VIT_05s0094g01130 (Enoyl reductase (ER) domain-containing protein), Vitis vinifera

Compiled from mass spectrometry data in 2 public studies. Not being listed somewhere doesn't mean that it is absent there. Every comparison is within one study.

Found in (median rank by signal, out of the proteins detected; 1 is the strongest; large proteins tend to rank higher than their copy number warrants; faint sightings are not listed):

- young leaf (Vitis vinifera with Grapevine red blotch virus) | rank 720 of 2400 (1 study)
- leaf (Vitis vinifera with Grapevine red blotch virus) | rank 1100 of 3000 (1 study)
- young leaf | rank 990 of 2400 (1 study)
- leaf | rank 1200 of 2900 (1 study)

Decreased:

- berry mesocarp of Niagara Rosada grapevine | post-veraison vs pre-veraison | quantified only in Pre-veraison (n=3)